== Solute carrier family 15 member 4 (SLC15A4), Gallus gallus ==

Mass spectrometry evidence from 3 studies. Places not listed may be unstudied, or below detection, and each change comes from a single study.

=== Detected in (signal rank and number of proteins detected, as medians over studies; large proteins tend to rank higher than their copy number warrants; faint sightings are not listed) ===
- DT40 cells	rank 3500 of 6100 (1 study)

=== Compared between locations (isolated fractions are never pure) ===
- Gallus gallus embryo cells; migrasomes (collagen) vs cell body: 1.4x higher (n=3)

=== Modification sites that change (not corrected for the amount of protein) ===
- S302 phosphorylation (F1NG54): chicken embryos (blastoderm); diapause (cold storage at 16 °C for about a week) vs fresh: 1.5x higher (n=3)
- S302 phosphorylation (F1NG54): chicken embryos (blastoderm); 4 h incubation at 37.8 °C vs diapause: 1.5x lower (n=3)